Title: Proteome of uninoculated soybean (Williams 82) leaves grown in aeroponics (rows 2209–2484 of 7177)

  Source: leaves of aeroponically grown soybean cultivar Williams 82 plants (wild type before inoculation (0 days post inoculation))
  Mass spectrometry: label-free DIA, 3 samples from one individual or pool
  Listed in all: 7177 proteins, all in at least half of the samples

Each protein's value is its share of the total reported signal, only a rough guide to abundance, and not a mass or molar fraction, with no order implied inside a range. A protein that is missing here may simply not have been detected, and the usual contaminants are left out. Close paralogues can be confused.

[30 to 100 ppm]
gene_or_accession	accession	description
A0A0R0FWY4	A0A0R0FWY4	Protein phosphatase
A0A0R0FYM3	A0A0R0FYM3	NAD-dependent epimerase/dehydratase domain-containing protein
A0A0R0G0P5	A0A0R0G0P5	Peptidase A1 domain-containing protein
A0A0R0G945	A0A0R0G945	Carboxypeptidase
A0A0R0GKM0	A0A0R0GKM0	Xyloglucan endotransglucosylase/hydrolase
A0A0R0H0S8	A0A0R0H0S8	NAD-dependent epimerase/dehydratase domain-containing protein
A0A0R0HJS2	A0A0R0HJS2	STI1 domain-containing protein
A0A0R0HUG2	A0A0R0HUG2	Aromatic amino acid beta-eliminating lyase/threonine aldolase domain-containing protein
A0A0R0HWQ2	A0A0R0HWQ2	phosphoglucomutase (alpha-D-glucose-1,6-bisphosphate-dependent)
A0A0R0IV62	A0A0R0IV62	Clp R domain-containing protein
A0A0R0IW79	A0A0R0IW79	Enhancer of mRNA-decapping protein 4 WD40 repeat region domain-containing protein
A0A0R0JF58	A0A0R0JF58	Peptidyl-prolyl cis-trans isomerase
A0A0R0JR59	A0A0R0JR59	Superoxide dismutase copper chaperone
A0A0R0JS71	A0A0R0JS71	ARM repeat superfamily protein
A0A0R0KK47	A0A0R0KK47	Coatomer subunit alpha
A0A0R0KL56	A0A0R0KL56	Uncharacterized protein
A0A0R0L9H1	A0A0R0L9H1	CBM20 domain-containing protein
A0A0R4J564	A0A0R4J564	Uncharacterized protein
ALDH6B1	A0A0R0J513	methylmalonate-semialdehyde dehydrogenase (CoA acylating)
ANNEXIN	G3E7M9	Annexin
C6SWD5	C6SWD5	Glutaredoxin domain-containing protein
C6SWW8	C6SWW8	Small nuclear ribonucleoprotein Sm D3
C6SZZ5	C6SZZ5	Histone H2A
C6T0U9	C6T0U9	DUF538 domain-containing protein
C6T3F4	C6T3F4	HMA domain-containing protein
C6T7X8	C6T7X8	PHD finger protein ALFIN-LIKE
C6TJ60	C6TJ60	Band 7 domain-containing protein
C6TKG9	C6TKG9	Metallo-beta-lactamase domain-containing protein
CGS1	I1N4F6	Cystathionine gamma-synthase
CHI3/CHI2-A	A7ISP6	Chalcone--flavanone isomerase 3
CYP16	I1KLX5	peptidylprolyl isomerase
CYP21	C6SVG5	Peptidyl-prolyl cis-trans isomerase
CYP46	K7KIK5	PPIase cyclophilin-type domain-containing protein
F9W2W3	F9W2W3	1,4-alpha-glucan branching enzyme
GLYMA_01G180400	A0A368UIM9	SCP domain-containing protein
GLYMA_02G038700	I1JC73	Large ribosomal subunit protein uL15/eL18 domain-containing protein
GLYMA_02G141800	I1JF43	Glutathione reductase
GLYMA_02G254500	I1JI59	Signal peptidase complex subunit 2
GLYMA_02G304200	I1JJN9	phosphopyruvate hydratase
GLYMA_03G063200	A0A0R0KMU0	30S ribosomal protein S31, chloroplastic
GLYMA_03G110200	A0A0R0KHH6	Uncharacterized protein
GLYMA_03G187700	I1JPT3	Glycosyltransferase
GLYMA_04G014800	A0A0R0KC23	Cysteine proteinase
GLYMA_04G023100	A0A0R0K2N8	FYVE-type domain-containing protein
GLYMA_04G028500	I1JT75	Thioredoxin domain-containing protein
GLYMA_04G154500	I1JWB8	MBD domain-containing protein
GLYMA_06G163000	A0A0R0JHV9	Transferring glycosyl group transferase
GLYMA_06G166300	A0A0R0JMD5	E2 ubiquitin-conjugating enzyme
GLYMA_06G221900	I1KDF1	Heme oxygenase 1
GLYMA_07G028000	A0A0R0J9B8	CTLH domain-containing protein
GLYMA_07G181900	I1KL51	Magnesium-dependent phosphatase
GLYMA_07G193300	I1KLG6	Tyrosinase copper-binding domain-containing protein
GLYMA_07G221300	A0A0R0JD84	Glycine cleavage system H protein
GLYMA_07G253700	A0A0R0J8M3	Pyruvate, phosphate dikinase
GLYMA_08G025900	I1KPN5	ER-binding immunoglobulin protein BIP2
GLYMA_09G070700	A0A0R0IB61	Methylthioribose-1-phosphate isomerase
GLYMA_09G187700	I1L4F3	AB hydrolase-1 domain-containing protein
GLYMA_10G041500	A0A368UHI5	Carbohydrate kinase PfkB domain-containing protein
GLYMA_10G058500	A0A0R4J485	RRM domain-containing protein
GLYMA_10G161600	I1LBK9	PITH domain-containing protein
GLYMA_10G230000	K7LKZ6	Uncharacterized protein
GLYMA_11G047400	A0A0R0HC62	Uncharacterized protein
GLYMA_12G129200	K7LUH7	Phospholipase A1
GLYMA_12G172800	A0A0R0HDA3	Protein disulfide-isomerase
GLYMA_12G215900	A0A0R0HID3	Large ribosomal subunit protein uL24c
GLYMA_13G100900	I1LVL7	L-dopachrome isomerase
GLYMA_13G167300	K7M082	DUF3119 family protein
GLYMA_14G009300	A0A368UH27	Glucose-1-phosphate adenylyltransferase
GLYMA_14G089100	K7M5S0	Uncharacterized protein
GLYMA_14G133100	I1M9R2	Selenoprotein H
GLYMA_15G021400	I1MCW6	non-specific serine/threonine protein kinase
GLYMA_15G115500	I1MFP3	Inositol-1-monophosphatase
GLYMA_15G128700	A0A0R4J5A2	Peroxidase
GLYMA_15G167400	K7MBV6	Ribosomal protein L30 ferredoxin-like fold domain-containing protein
GLYMA_16G114000	A0A0R0FY51	glucan endo-1,3-beta-D-glucosidase
GLYMA_17G154200	K7MLU1	TLDc domain-containing protein
GLYMA_17G185600	K7MMF4	ATP synthase protein MI25
GLYMA_18G284800	A0A0R0F536	Amidohydrolase-related domain-containing protein
GLYMA_19G030800	I1N6C4	Uncharacterized protein
GLYMA_19G122900	K7MY09	RRM domain-containing protein
GLYMA_20G015100	K7N0R3	Carboxypeptidase
GLYMA_20G095000	A0A0R0EL27	Phosphoacetylglucosamine mutase
GLYMA_20G124000	A0A0R0EKG7	BRO1 domain-containing protein
GLYMA_20G191900	A0A368UGF3	Acyl-CoA-binding domain-containing protein 4
GSTL6	I1LYZ1	Lambda class glutathione S-transferase
GSTZ3	Q9FQD3	glutathione transferase
I1J5H1	I1J5H1	Serine/threonine-protein phosphatase
I1JD64	I1JD64	Inactive shikimate kinase like 1, chloroplastic
I1JFI8	I1JFI8	UspA domain-containing protein
I1JH68	I1JH68	RRM domain-containing protein
I1JRB4	I1JRB4	ACB domain-containing protein
I1K8S5	I1K8S5	ER membrane protein complex subunit 7 beta-sandwich domain-containing protein
I1KH83	I1KH83	NAD(P)-binding domain-containing protein
I1KP71	I1KP71	UDP-glucose 4-epimerase
I1KRP1	I1KRP1	Transmembrane 9 superfamily member
I1KXB5	I1KXB5	Amine oxidase
I1KYG4	I1KYG4	RRM domain-containing protein
I1LC87	I1LC87	Plastid developmental protein DAG
I1LCX3	I1LCX3	Exocyst complex component Sec8
I1LHU4	I1LHU4	NmrA-like domain-containing protein
I1LQ57	I1LQ57	Dolichyl-diphosphooligosaccharide--protein glycosyltransferase 48 kDa subunit
I1LS42	I1LS42	dihydroorotase
I1LW74	I1LW74	AMP-dependent synthetase/ligase domain-containing protein
I1LY02	I1LY02	Serine aminopeptidase S33 domain-containing protein
I1MZ22	I1MZ22	Phosphoinositide phospholipase C
K7LMT6	K7LMT6	Agenet domain-containing protein
KTI-2	B1ACD5	Kunitz trypsin protease inhibitor
LOC100037476	A1YZE0	Starch synthase, chloroplastic/amyloplastic
LOC100127420	I1LN47	Phytoene dehydrogenase
LOC100305817	C6SWR8	Ribonucloprotein
LOC100306098	C6SXZ4	RNA polymerase subunit H/Rpb5 C-terminal domain-containing protein
LOC100306378	C6SZ46	2-C-methyl-D-erythritol 2,4-cyclodiphosphate synthase
LOC100500544	I1NHI2	Uncharacterized protein
LOC100500632	I1LE13	Acireductone dioxygenase
LOC100500660	C6T2E5	GRAM domain-containing protein
LOC100527653	C6T502	7,8-dihydroneopterin aldolase
LOC100527664	I1MM89	40S ribosomal protein S8
LOC100527715	C6T569	Uncharacterized protein
LOC100776258	I1KR17	Protein EXORDIUM-like 2
LOC100777426	K7MZ44	Glycosyltransferase
LOC100777531	K7K9Q0	PX domain-containing protein
LOC100777703	C6TCR3	Glutaredoxin domain-containing protein
LOC100777751	I1JQI7	DUF255 domain-containing protein
LOC100778218	I1MJX0	Acetyltransferase component of pyruvate dehydrogenase complex
LOC100778253	C6TNS8	Dihydroflavonol 4-reductase
LOC100779551	A0A0R0F3E9	Xaa-Pro aminopeptidase P
LOC100779565	I1JT65	Cysteine proteinase
LOC100780001	I1MDP4	Plastid lipid-associated protein/fibrillin conserved domain-containing protein
LOC100780093	I1JUK7	Aspartate/glutamate/uridylate kinase domain-containing protein
LOC100780100	C6TIJ7	caffeate O-methyltransferase
LOC100780167	I1MGL7	ABC-type xenobiotic transporter
LOC100780473	I1KDB2	NAD(+) diphosphatase
LOC100780633	I1JYW6	Thioredoxin domain-containing protein
LOC100781451	I1L697	Carboxypeptidase
LOC100781619	I1KUU8	RNA helicase
LOC100782053	I1LJQ0	GUN4-like domain-containing protein
LOC100782322	I1MG92	Oxidoreductase
LOC100782529	I1MTZ8	Tr-type G domain-containing protein
LOC100782686	I1KT90	Protein HEAT INTOLERANT 4-like
LOC100782805	C6TG15	Transcription factor Pur-alpha 1
LOC100782977	I1K3F6	(S)-2-hydroxy-acid oxidase
LOC100783936	I1MGA3	ribose-5-phosphate isomerase
LOC100784046	K7LTG4	Isovaleryl-CoA dehydrogenase, mitochondrial
LOC100784222	I1NF56	Prefoldin subunit 5
LOC100784396	I1NFP9	PB1 domain-containing protein
LOC100784904	I1NAJ0	threonine--tRNA ligase
LOC100784916	I1JYX6	Transcription elongation factor SPT5
LOC100785002	I1KUC0	Protein EXORDIUM-like 2
LOC100785169	I1KX25	Arf-GAP domain-containing protein
LOC100785393	C6TKZ4	Steroid 5-alpha reductase C-terminal domain-containing protein
LOC100785841	I1K6E9	Uncharacterized protein
LOC100786143	I1LNJ9	J domain-containing protein
LOC100786744	I1KR53	Fibronectin type III-like domain-containing protein
LOC100787208	K7MYB6	HP domain-containing protein
LOC100787350	I1N019	ThiC-associated domain-containing protein
LOC100787600	I1KSC8	TOG domain-containing protein
LOC100787776	I1K8G2	DUF7880 domain-containing protein
LOC100787970	C6T8J1	glucose-6-phosphate 1-epimerase
LOC100788164	I1M984	aspartate--tRNA ligase
LOC100789296	I1JGR4	MI domain-containing protein
LOC100789914	K7KWZ7	PPM-type phosphatase domain-containing protein
LOC100790260	I1K2J5	MHD domain-containing protein
LOC100790280	C6TIJ0	RRM domain-containing protein
LOC100790557	K7LNQ6	Thioredoxin reductase
LOC100791073	I1JKD2	SRP54-type proteins GTP-binding domain-containing protein
LOC100792012	I1KEH4	Tyrosinase copper-binding domain-containing protein
LOC100792105	I1JIR2	Argonaute 4
LOC100792702	I1NF81	Importin N-terminal domain-containing protein
LOC100792810	I1MQW6	RNA helicase
LOC100793093	I1KIN3	Nucleoside phosphorylase domain-containing protein
LOC100793394	I1LNT0	COP9 signalosome complex subunit 4
LOC100793405	I1LU49	Enoyl reductase (ER) domain-containing protein
LOC100793739	C6TD66	DUF2470 domain-containing protein
LOC100793819	I1KG47	D-3-phosphoglycerate dehydrogenase
LOC100793930	I1LTQ5	AP-2 complex subunit alpha
LOC100794137	I1KI92	Phospholipid/glycerol acyltransferase domain-containing protein
LOC100794304	I1M0W3	SUMO-activating enzyme subunit
LOC100794993	I1K6H8	GMP synthase [glutamine-hydrolyzing]
LOC100795307	I1LIF9	DM2 domain-containing protein
LOC100795390	I1KJG0	Actin-related protein 4
LOC100795694	I1K5J8	Dynamin-related protein 1C
LOC100795945	I1J7F5	Rhodanese domain-containing protein
LOC100795986	I1N272	Acyl-[acyl-carrier-protein] hydrolase
LOC100796140	C6TFJ4	Outer envelope pore protein 16, chloroplastic
LOC100796598	I1K7R8	Uncharacterized protein
LOC100796699	I1LHH6	Uncharacterized protein
LOC100797149	A0A0R4J5G7	Annexin
LOC100797221	I1L941	Carotene epsilon-monooxygenase, chloroplastic
LOC100797814	I1LVI1	Phosducin thioredoxin-like domain-containing protein
LOC100797957	I1MZQ2	Bifunctional inhibitor/plant lipid transfer protein/seed storage helical domain-containing protein
LOC100798184	A0A0R0GQB4	Tyrosinase copper-binding domain-containing protein
LOC100798372	C6TBU3	Translocon Sec61/SecY plug domain-containing protein
LOC100798626	C6THB5	Cytidyltransferase-like domain-containing protein
LOC100798944	A0A0R0J2L9	GrpE protein homolog
LOC100799223	I1K246	Nicotinate phosphoribosyltransferase
LOC100799529	I1JKP1	Uncharacterized protein
LOC100799710	I1LJF6	ATP-dependent Clp protease proteolytic subunit
LOC100800145	I1KLR6	Apoptosis inhibitor 5
LOC100800653	I1KB06	RRM domain-containing protein
LOC100802005	I1N095	Nudix hydrolase domain-containing protein
LOC100802118	I1KN78	Dienelactone hydrolase domain-containing protein
LOC100802368	I1N434	HotDog ACOT-type domain-containing protein
LOC100802398	I1N5Y2	Peptidase metallopeptidase domain-containing protein
LOC100802665	I1KRC8	Histidinol dehydrogenase, chloroplastic
LOC100802977	A0A0R0JGZ8	RCC1-like domain-containing protein
LOC100803710	I1KGT1	Photosynthetic NDH subunit of subcomplex B 1, chloroplastic
LOC100804429	I1MFL2	Pyrophosphate--fructose 6-phosphate 1-phosphotransferase subunit beta
LOC100804776	I1KSX0	60S acidic ribosomal protein P3
LOC100805028	I1LA88	Carboxypeptidase
LOC100805073	I1K5E5	Uncharacterized protein
LOC100805543	I1JJE0	peptidylprolyl isomerase
LOC100805589	I1N6G4	Glycosyltransferase
LOC100805930	C6TNM5	Uncharacterized protein
LOC100806342	K7KU93	Glycosyl hydrolase family 13 catalytic domain-containing protein
LOC100806792	C6SWP1	Thylakoid lumenal 15 kDa protein 1, chloroplastic
LOC100806845	I1K180	Rhodanese domain-containing protein
LOC100807276	C6TGF5	Phosphoribosyl-AMP cyclohydrolase domain-containing protein
LOC100807911	I1NJ89	Peptidase M1 leukotriene A4 hydrolase/aminopeptidase C-terminal domain-containing protein
LOC100808133	I1JJI4	Proteasome subunit beta
LOC100808383	C6TDV2	Serine/threonine protein kinase
LOC100809120	K7MUK5	3-deoxy-8-phosphooctulonate synthase
LOC100809518	I1NHY3	PDZ domain-containing protein
LOC100809534	I1K565	Ribonuclease
LOC100809546	I1LYA4	Eukaryotic translation initiation factor 3 subunit K
LOC100809613	I1J4S9	RRM domain-containing protein
LOC100809656	I1LAX4	glutamate--tRNA ligase
LOC100810467	I1KQV6	PB1 domain-containing protein
LOC100810696	I1L5L4	tRNA-binding domain-containing protein
LOC100810796	I1KHX0	Rhodanese domain-containing protein
LOC100811525	I1KLD6	riboflavin kinase
LOC100812259	I1KUN7	non-specific serine/threonine protein kinase
LOC100812589	A0A0R0JRN7	Maintenance of Photosystem II under High light 2 C-terminal domain-containing protein
LOC100812632	I1KZ20	peptidylprolyl isomerase
LOC100813061	I1JU53	Cytochrome b5 heme-binding domain-containing protein
LOC100813263	I1NFB2	Uncharacterized protein
LOC100813299	I1M0N4	MHD1 domain-containing protein
LOC100813592	K7MZI8	Pectinesterase
LOC100813706	I1KRB5	FAD-binding PCMH-type domain-containing protein
LOC100813864	I1MF63	Mago nashi-like protein
LOC100813879	C6TGB8	O-fucosyltransferase family protein
LOC100813919	I1MVA1	EndoU domain-containing protein
LOC100814404	I1MCE8	MPN domain-containing protein
LOC100814841	A0A0R0KER8	Dirigent protein
LOC100815166	I1N2X1	Enoyl reductase (ER) domain-containing protein
LOC100815393	I1JYT2	Matrin-type domain-containing protein
LOC100815887	A0A0R0I9A1	3-ketoacyl-CoA synthase
LOC100816177	I1KWD8	Glycosyltransferase N-terminal domain-containing protein
LOC100816232	A0A0R0F3J1	Pectate lyase superfamily protein domain-containing protein
LOC100816409	I1JB43	Helicase ATP-binding domain-containing protein
LOC100816481	I1LQ62	Phospholipase A-2-activating protein
LOC100817238	K7L8M7	alpha-amylase
LOC100817414	I1KQZ7	5-oxoprolinase
LOC100817448	I1L1E2	K Homology domain-containing protein
LOC100817645	K7K7J9	Glycosyltransferase
LOC100818152	C6TE76	Phospholipase/carboxylesterase/thioesterase domain-containing protein
LOC100818731	I1LFD2	PsbP C-terminal domain-containing protein
LOC100818781	C6TA41	C3H1-type domain-containing protein
LOC100818953	K7KPU4	SEC1 family transport protein SLY1
LOC100819953	I1MZV7	Transcription initiation factor TFIID subunit 15b
LOC100820080	I1KWX4	AB hydrolase-1 domain-containing protein
LOC100820094	I1KV97	N-acetyltransferase domain-containing protein
LOC100820546	I1NHW4	Chaperonin CPN60-2, mitochondrial
LOC100820628	I1KWX1	EF-hand domain-containing protein
LOC102663960	I1MU56	galactinol--sucrose galactosyltransferase
LOC547993	I1NEU4	Aspartic proteinase
MAPK2	Q5K6N6	Mitogen-activated protein kinase
ndhK	P31175	NAD(P)H-quinone oxidoreductase subunit K, chloroplastic
PM37	Q9SWB5	Seed maturation protein PM37
PTS-L3	I1N9C1	Dirigent protein
PTS1	I1JNN8	Pterocarpan synthase 1
rpl23-A	Q2PMM4	Large ribosomal subunit protein uL23cz/uL23cy
rpl33	Q2PMR3	Large ribosomal subunit protein bL33c
rpoA	Q2PMQ3	DNA-directed RNA polymerase subunit alpha
sas3	Q14SM9	Asparagine synthetase [glutamine-hydrolyzing]
SGF14P	Q9M5K7	14-3-3-like protein
SMT2-1	D2D5G3	Methyltransferase